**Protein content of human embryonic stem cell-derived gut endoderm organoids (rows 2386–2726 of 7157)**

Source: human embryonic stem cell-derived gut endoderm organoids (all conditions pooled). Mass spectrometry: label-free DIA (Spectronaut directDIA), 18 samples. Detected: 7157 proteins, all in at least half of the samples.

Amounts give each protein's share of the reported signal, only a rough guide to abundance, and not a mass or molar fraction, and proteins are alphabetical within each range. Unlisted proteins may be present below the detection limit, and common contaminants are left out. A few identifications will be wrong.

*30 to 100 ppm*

| Gene name | Name |
| --- | --- |
| AAGAB | Alpha- and gamma-adaptin-binding protein p34 |
| AIMP1 | Aminoacyl tRNA synthase complex-interacting multifunctional protein 1 |
| ALG11 | GDP-Man:Man(3)GlcNAc(2)-PP-Dol alpha-1,2-mannosyltransferase |
| AMPD2 | AMP deaminase 2 |
| ANAPC2 | Anaphase-promoting complex subunit 2 |
| ANAPC7 | Anaphase-promoting complex subunit 7 |
| ANKMY2 | Ankyrin repeat and MYND domain-containing protein 2 |
| AP1G1 | AP-1 complex subunit gamma-1 |
| AP1G2 | AP-1 complex subunit gamma-like 2 |
| AP1M1 | Isoform of Q9BXS5, AP-1 complex subunit mu-1 |
| ARAP3 | Arf-GAP with Rho-GAP domain, ANK repeat and PH domain-containing protein 3 |
| ARF6 | ADP-ribosylation factor 6 |
| ARMC9 | LisH domain-containing protein ARMC9 |
| ASMTL | Probable bifunctional dTTP/UTP pyrophosphatase/methyltransferase protein |
| ATG7 | Ubiquitin-like modifier-activating enzyme ATG7 |
| ATL2 | Atlastin-2 |
| ATRX | Transcriptional regulator ATRX |
| BABAM2 | BRISC and BRCA1-A complex member 2 |
| BCL7A | B-cell CLL/lymphoma 7 protein family member A |
| BOD1L1 | Biorientation of chromosomes in cell division protein 1-like 1 |
| BPHL | Serine hydrolase BPHL |
| BRAT1 | Integrator complex assembly factor BRAT1 |
| BRK1 | Protein BRICK1 |
| BTAF1 | TATA-binding protein-associated factor 172 |
| CARMIL1 | F-actin-uncapping protein LRRC16A |
| CASP6 | Caspase-6 |
| CBLB | E3 ubiquitin-protein ligase CBL-B |
| CCDC86 | Coiled-coil domain-containing protein 86 |
| CDC16 | Cell division cycle protein 16 homolog |
| CELF1 | CUGBP Elav-like family member 1 |
| CELF2 | Isoform of O95319, CUGBP Elav-like family member 2 |
| CGGBP1 | CGG triplet repeat-binding protein 1 |
| CHAF1A | Chromatin assembly factor 1 subunit A |
| CHD2 | Chromodomain-helicase-DNA-binding protein 2 |
| CHD7 | Chromodomain-helicase-DNA-binding protein 7 |
| CIAO2B | Cytosolic iron-sulfur assembly component 2B |
| CIP2A | Protein CIP2A |
| CKS1B | Cyclin-dependent kinases regulatory subunit 1 |
| CKS2 | Cyclin-dependent kinases regulatory subunit 2 |
| CNN1 | Calponin-1 |
| CNOT2 | CCR4-NOT transcription complex subunit 2 |
| COL9A2 | Collagen alpha-2(IX) chain |
| COPS3 | COP9 signalosome complex subunit 3 |
| CRYM | Ketimine reductase mu-crystallin |
| CTDP1 | RNA polymerase II subunit A C-terminal domain phosphatase |
| CTSL | Procathepsin L |
| CUL4B | Cullin-4B |
| DAD1 | Dolichyl-diphosphooligosaccharide--protein glycosyltransferase subunit DAD1 |
| DCAF7 | DDB1- and CUL4-associated factor 7 |
| DCLK1 | Serine/threonine-protein kinase DCLK1 |
| DDI2 | Protein DDI1 homolog 2 |
| DDX39A | ATP-dependent RNA helicase DDX39A |
| DDX56 | Probable ATP-dependent RNA helicase DDX56 |
| DIMT1 | Dimethyladenosine transferase |
| DNAJC17 | DnaJ homolog subfamily C member 17 |
| DNPH1 | 5-hydroxymethyl-dUMP N-hydrolase |
| DNTTIP2 | Deoxynucleotidyltransferase terminal-interacting protein 2 |
| DTD1 | D-aminoacyl-tRNA deacylase 1 |
| DVL2 | Segment polarity protein dishevelled homolog DVL-2 |
| DYNC1I2 | Cytoplasmic dynein 1 intermediate chain 2 |
| DYNLT3 | Dynein light chain Tctex-type 3 |
| EEA1 | Early endosome antigen 1 |
| EHD4 | EH domain-containing protein 4 |
| EHHADH | Peroxisomal bifunctional enzyme |
| EIF2B2 | Translation initiation factor eIF2B subunit beta |
| EIF2B3 | Translation initiation factor eIF2B subunit gamma |
| EIF4G3 | Isoform of O43432, Eukaryotic translation initiation factor 4 gamma 3 |
| ELAC2 | Zinc phosphodiesterase ELAC protein 2 |
| EMC8 | ER membrane protein complex subunit 8 |
| ENPP4 | Bis(5'-adenosyl)-triphosphatase ENPP4 |
| ENSG00000276418 | Tumor protein D52 |
| EOGT | EGF domain-specific O-linked N-acetylglucosamine transferase |
| EPS15L1 | Epidermal growth factor receptor substrate 15-like 1 |
| EXOC1 | Exocyst complex component 1 |
| EXOSC2 | Exosome complex component RRP4 |
| FAM241B | Protein FAM241B |
| FAM32A | Protein FAM32A |
| FANCI | Fanconi anemia group I protein |
| FBN3 | Fibrillin-3 |
| FKBP9 | Peptidyl-prolyl cis-trans isomerase FKBP9 |
| FOXA2 | Hepatocyte nuclear factor 3-beta |
| FOXK1 | Forkhead box protein K1 |
| FRG1 | Protein FRG1 |
| FRMD6 | FERM domain-containing protein 6 |
| GABARAP | Gamma-aminobutyric acid receptor-associated protein |
| GATAD2A | Transcriptional repressor p66-alpha |
| GEMIN4 | Gem-associated protein 4 |
| GIGYF2 | GRB10-interacting GYF protein 2 |
| GMPR2 | GMP reductase 2 |
| GNA13 | Guanine nucleotide-binding protein subunit alpha-13 |
| GNL1 | Guanine nucleotide-binding protein-like 1 |
| GRB2 | Growth factor receptor-bound protein 2 |
| GSTK1 | Glutathione S-transferase kappa 1 |
| GTPBP4 | GTP-binding protein 4 |
| GUSB | Beta-glucuronidase |
| H1-0 | Histone H1.0 |
| H1-4 | Histone H1.4 |
| HDAC7 | Histone deacetylase 7 |
| HDDC2 | 5'-deoxynucleotidase HDDC2 |
| HDHD5 | Haloacid dehalogenase-like hydrolase domain-containing 5 |
| HMGA2 | High mobility group protein HMGI-C |
| HPCAL1 | Hippocalcin-like protein 1 |
| HSD17B12 | Very-long-chain 3-oxoacyl-CoA reductase |
| HSDL1 | Inactive hydroxysteroid dehydrogenase-like protein 1 |
| HSPA14 | Heat shock 70 kDa protein 14 |
| IFT27 | Intraflagellar transport protein 27 homolog |
| IKBIP | Inhibitor of nuclear factor kappa-B kinase-interacting protein |
| INPPL1 | Phosphatidylinositol 3,4,5-trisphosphate 5-phosphatase 2 |
| IPO11 | Importin-11 |
| IPO8 | Importin-8 |
| ITPA | Inosine triphosphate pyrophosphatase |
| IVNS1ABP | Influenza virus NS1A-binding protein |
| KAT7 | Histone acetyltransferase KAT7 |
| KCT2 | Keratinocyte-associated transmembrane protein 2 |
| KIF5A | Isoform of Q12840, Kinesin heavy chain isoform 5A |
| KLC1 | Kinesin light chain 1 |
| KLC4 | Kinesin light chain 4 |
| KNOP1 | Lysine-rich nucleolar protein 1 |
| KRAS | GTPase KRas |
| KTI12 | Protein KTI12 homolog |
| LAMC1 | Laminin subunit gamma-1 |
| LARP4B | La-related protein 4B |
| LGALS3BP | Galectin-3-binding protein |
| LPCAT1 | Lysophosphatidylcholine acyltransferase 1 |
| LRCH3 | DISP complex protein LRCH3 |
| LRRC49 | Leucine-rich repeat-containing protein 49 |
| MAK16 | Protein MAK16 homolog |
| MANEA | Glycoprotein endo-alpha-1,2-mannosidase |
| MAPRE2 | Microtubule-associated protein RP/EB family member 2 |
| MCFD2 | Multiple coagulation factor deficiency protein 2 |
| MED4 | Mediator of RNA polymerase II transcription subunit 4 |
| MEMO1 | Protein MEMO1 |
| MEPCE | 7SK snRNA methylphosphate capping enzyme |
| METTL1 | tRNA (guanine-N(7)-)-methyltransferase |
| MGST3 | Glutathione S-transferase 3, mitochondrial |
| MRPL11 | Large ribosomal subunit protein uL11m |
| MRPL45 | Large ribosomal subunit protein mL45 |
| MRPL50 | Large ribosomal subunit protein mL50 |
| MRPL53 | Large ribosomal subunit protein mL53 |
| MSH3 | DNA mismatch repair protein Msh3 |
| MTDH | Protein LYRIC |
| MVD | Diphosphomevalonate decarboxylase |
| NAA25 | N-alpha-acetyltransferase 25, NatB auxiliary subunit |
| NAPA | Alpha-soluble NSF attachment protein |
| NCAPG2 | Condensin-2 complex subunit G2 |
| NCAPH | Condensin complex subunit 2 |
| NDC1 | Nucleoporin NDC1 |
| NDRG2 | Protein NDRG2 |
| NDUFB4 | NADH dehydrogenase [ubiquinone] 1 beta subcomplex subunit 4 |
| NDUFS3 | NADH dehydrogenase [ubiquinone] iron-sulfur protein 3, mitochondrial |
| NDUFS7 | NADH dehydrogenase [ubiquinone] iron-sulfur protein 7, mitochondrial |
| NFRKB | Nuclear factor related to kappa-B-binding protein |
| NOP14 | Nucleolar protein 14 |
| NOSTRIN | Nostrin |
| NPC1 | NPC intracellular cholesterol transporter 1 |
| NR2C1 | Nuclear receptor subfamily 2 group C member 1 |
| NSMCE4A | Non-structural maintenance of chromosomes element 4 homolog A |
| NUCKS1 | Nuclear ubiquitous casein and cyclin-dependent kinase substrate 1 |
| NUDT1 | Oxidized purine nucleoside triphosphate hydrolase |
| NUFIP2 | FMR1-interacting protein NUFIP2 |
| NUP58 | Nucleoporin p58/p45 |
| OCIAD2 | OCIA domain-containing protein 2 |
| OXA1L | Mitochondrial inner membrane protein OXA1L |
| P4HA2 | Prolyl 4-hydroxylase subunit alpha-2 |
| PCYT2 | Ethanolamine-phosphate cytidylyltransferase |
| PELO | Protein pelota homolog |
| PEX14 | Peroxisomal membrane protein PEX14 |
| PHF23 | PHD finger protein 23 |
| PIAS4 | E3 SUMO-protein ligase PIAS4 |
| PITRM1 | Presequence protease, mitochondrial |
| PLCD1 | 1-phosphatidylinositol 4,5-bisphosphate phosphodiesterase delta-1 |
| PLEKHA5 | Pleckstrin homology domain-containing family A member 5 |
| PLXNB2 | Plexin-B2 |
| PNPT1 | Polyribonucleotide nucleotidyltransferase 1, mitochondrial |
| POLR1B | DNA-directed RNA polymerase I subunit RPA2 |
| POLR3A | DNA-directed RNA polymerase III subunit RPC1 |
| POP1 | Ribonucleases P/MRP protein subunit POP1 |
| PPP1CC | Isoform of P36873, Serine/threonine-protein phosphatase |
| PPP2R1B | Serine/threonine-protein phosphatase 2A 65 kDa regulatory subunit A beta isoform |
| PPP4C | Serine/threonine-protein phosphatase 4 catalytic subunit |
| PREX1 | Phosphatidylinositol 3,4,5-trisphosphate-dependent Rac exchanger 1 protein |
| PRKCI | Protein kinase C iota type |
| PRPF38B | Pre-mRNA-splicing factor 38B |
| PRR36 | Proline-rich protein 36 |
| PRRC1 | Protein PRRC1 |
| PRRC2B | Protein PRRC2B |
| PSMD10 | 26S proteasome non-ATPase regulatory subunit 10 |
| PTOV1 | Prostate tumor-overexpressed gene 1 protein |
| PYCARD | Apoptosis-associated speck-like protein containing a CARD |
| RAB23 | Ras-related protein Rab-23 |
| RAB25 | Ras-related protein Rab-25 |
| RAB3GAP2 | Rab3 GTPase-activating protein non-catalytic subunit |
| RAF1 | RAF proto-oncogene serine/threonine-protein kinase |
| RALGPS2 | Ras-specific guanine nucleotide-releasing factor RalGPS2 |
| RAMAC | RNA guanine-N7 methyltransferase activating subunit |
| RBM34 | RNA-binding protein 34 |
| RBM42 | RNA-binding protein 42 |
| RCOR3 | REST corepressor 3 |
| RELCH | RAB11-binding protein RELCH |
| RIC8A | Chaperone Ric-8A |
| RIMOC1 | RAB7A-interacting MON1-CCZ1 complex subunit 1 |
| RMND1 | Required for meiotic nuclear division protein 1 homolog |
| RNASEH2B | Ribonuclease H2 subunit B |
| RNF126 | E3 ubiquitin-protein ligase RNF126 |
| RNF213 | E3 ubiquitin-protein ligase RNF213 |
| ROCK1 | Rho-associated protein kinase 1 |
| RRP15 | RRP15-like protein |
| RUFY1 | RUN and FYVE domain-containing protein 1 |
| RUFY3 | Protein RUFY3 |
| SBNO1 | Protein strawberry notch homolog 1 |
| SCLY | Selenocysteine lyase |
| SDHA | Succinate dehydrogenase [ubiquinone] flavoprotein subunit, mitochondrial |
| SDHB | Succinate dehydrogenase [ubiquinone] iron-sulfur subunit, mitochondrial |
| SEC24A | Protein transport protein Sec24A |
| SERF2 | Small EDRK-rich factor 2 |
| SETDB1 | Histone-lysine N-methyltransferase SETDB1 |
| SGSH | N-sulphoglucosamine sulphohydrolase |
| SLC11A2 | Natural resistance-associated macrophage protein 2 |
| SLC12A2 | Solute carrier family 12 member 2 |
| SLC25A11 | Mitochondrial 2-oxoglutarate/malate carrier protein |
| SLC35A4 | SLC35A4 upstream open reading frame protein |
| SMAD4 | Mothers against decapentaplegic homolog 4 |
| SMARCC2 | SWI/SNF complex subunit SMARCC2 |
| SMPDL3B | Acid sphingomyelinase-like phosphodiesterase 3b |
| SNTB2 | Beta-2-syntrophin |
| SNX4 | Sorting nexin-4 |
| SORL1 | Sortilin-related receptor |
| SORT1 | Sortilin |
| SPATS2L | SPATS2-like protein |
| SPINDOC | Spindlin interactor and repressor of chromatin-binding protein |
| SRC | Proto-oncogene tyrosine-protein kinase Src |
| SRRM1 | Serine/arginine repetitive matrix protein 1 |
| STAG1 | Cohesin subunit SA-1 |
| STAG2 | Cohesin subunit SA-2 |
| STRN3 | Striatin-3 |
| STX3 | Syntaxin-3 |
| SUN2 | SUN domain-containing protein 2 |
| TATDN1 | Deoxyribonuclease TATDN1 |
| TBC1D15 | TBC1 domain family member 15 |
| TBRG4 | FAST kinase domain-containing protein 4 |
| TBX3 | T-box transcription factor TBX3 |
| TDG | G/T mismatch-specific thymine DNA glycosylase |
| THOC5 | THO complex subunit 5 |
| THOC6 | THO complex subunit 6 |
| TIGAR | Fructose-2,6-bisphosphatase TIGAR |
| TIMM50 | Mitochondrial import inner membrane translocase subunit TIM50 |
| TIMMDC1 | Complex I assembly factor TIMMDC1, mitochondrial |
| TLK2 | Serine/threonine-protein kinase tousled-like 2 |
| TRIM36 | E3 ubiquitin-protein ligase TRIM36 |
| TRRAP | Transformation/transcription domain-associated protein |
| TTC38 | Tetratricopeptide repeat protein 38 |
| TTI1 | TELO2-interacting protein 1 homolog |
| TUBGCP3 | Gamma-tubulin complex component 3 |
| TXNDC9 | Thioredoxin domain-containing protein 9 |
| UCHL3 | Ubiquitin carboxyl-terminal hydrolase isozyme L3 |
| UTP20 | Small subunit processome component 20 homolog |
| UTP4 | U3 small nucleolar RNA-associated protein 4 homolog |
| VMA22 | Vacuolar ATPase assembly protein VMA22 |
| VPS33B | Vacuolar protein sorting-associated protein 33B |
| WASHC2C | WASH complex subunit 2C |
| XPO4 | Exportin-4 |
| YKT6 | Synaptobrevin homolog YKT6 |
| YTHDF2 | YTH domain-containing family protein 2 |
| ZC3H13 | Zinc finger CCCH domain-containing protein 13 |
| ZMAT2 | Zinc finger matrin-type protein 2 |
| ZMIZ1 | Zinc finger MIZ domain-containing protein 1 |
| ZNF219 | Zinc finger protein 219 |
| ZNF689 | Zinc finger protein 689 |

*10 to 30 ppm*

| Symbol | Protein |
| --- | --- |
| AASS | Alpha-aminoadipic semialdehyde synthase, mitochondrial |
| AIP | AH receptor-interacting protein |
| ANKRD17 | Ankyrin repeat domain-containing protein 17 |
| ARL2 | ADP-ribosylation factor-like protein 2 |
| B4GALT4 | Beta-1,4-galactosyltransferase 4 |
| CDA | Cytidine deaminase |
| CEP43 | Centrosomal protein 43 |
| CHEK2 | Serine/threonine-protein kinase Chk2 |
| CLIP2 | CAP-Gly domain-containing linker protein 2 |
| CLTB | Clathrin light chain B |
| COG7 | Conserved oligomeric Golgi complex subunit 7 |
| CPS1 | Carbamoyl-phosphate synthase [ammonia], mitochondrial |
| CYB5R2 | NADH-cytochrome b5 reductase 2 |
| CYC1 | Cytochrome c1, heme protein, mitochondrial |
| DCAKD | Dephospho-CoA kinase domain-containing protein |
| DDX31 | ATP-dependent DNA helicase DDX31 |
| DLGAP5 | Disks large-associated protein 5 |
| DNMT3B | DNA (cytosine-5)-methyltransferase 3B |
| DYNC2H1 | Cytoplasmic dynein 2 heavy chain 1 |
| ECD | Protein ecdysoneless homolog |
| EEF1E1 | Eukaryotic translation elongation factor 1 epsilon-1 |
| EEFSEC | Selenocysteine-specific elongation factor |
| EIF2A | Eukaryotic translation initiation factor 2A |
| EMG1 | Ribosomal RNA small subunit methyltransferase NEP1 |
| ESD | S-formylglutathione hydrolase |
| EXOC3 | Exocyst complex component 3 |
| FAM120A | Constitutive coactivator of PPAR-gamma-like protein 1 |
| FOXP1 | Forkhead box protein P1 |
| FZD7 | Frizzled-7 |
| GPATCH11 | G patch domain-containing protein 11 |
| IFT43 | Intraflagellar transport protein 43 homolog |
| IMPDH1 | Inosine-5'-monophosphate dehydrogenase 1 |
| INIP | SOSS complex subunit C |
| ITGB5 | Integrin beta-5 |
| KIF2C | Kinesin-like protein KIF2C |
| LSM2 | U6 snRNA-associated Sm-like protein LSm2 |
| MANBA | Beta-mannosidase |
| MED30 | Mediator of RNA polymerase II transcription subunit 30 |
| MFGE8 | Lactadherin |
| MME | Neprilysin |
| MRPS7 | Small ribosomal subunit protein uS7m |
| MYDGF | Myeloid-derived growth factor |
| NARS2 | Asparaginyl-tRNA synthetase |
| NRCAM | Neuronal cell adhesion molecule |
| NUMB | Protein numb homolog |
| NUP205 | Nuclear pore complex protein Nup205 |
| OPLAH | 5-oxoprolinase |
| PCDH7 | Protocadherin-7 |
| PDE12 | 2',5'-phosphodiesterase 12 |
| PHLPP1 | PH domain leucine-rich repeat-containing protein phosphatase 1 |
| PIBF1 | Progesterone-induced-blocking factor 1 |
| POLR3C | DNA-directed RNA polymerase III subunit RPC3 |
| PPM1F | Protein phosphatase 1F |
| PRMT7 | Protein arginine N-methyltransferase 7 |
| PRR5-ARHGAP8 | PRR5-ARHGAP8 readthrough, PRR5-ARHGAP8 readthrough |
| RYBP | RING1 and YY1-binding protein |
| SCFD1 | Sec1 family domain-containing protein 1 |
| SGPL1 | Sphingosine-1-phosphate lyase 1 |
| SLC29A1 | Equilibrative nucleoside transporter 1 |
| SNX6 | Sorting nexin-6 |
| STAU2 | Double-stranded RNA-binding protein Staufen homolog 2 |
| TBL1XR1 | F-box-like/WD repeat-containing protein TBL1XR1 |
| TCP11L1 | T-complex protein 11-like protein 1 |
| TMEM214 | Transmembrane protein 214 |
| TMSB15A/TMSB15B | Thymosin beta-15A |
| TRAF2 | TNF receptor-associated factor 2 |
| TXLNG | Gamma-taxilin |
| UBE2Q1 | Ubiquitin-conjugating enzyme E2 Q1 |
| UBE2Z | Ubiquitin-conjugating enzyme E2 Z |
| UBR5 | E3 ubiquitin-protein ligase UBR5 |
| USP19 | Ubiquitin carboxyl-terminal hydrolase 19 |
| ZNF625 | Zinc finger protein 625 |
| ZWILCH | Protein zwilch homolog |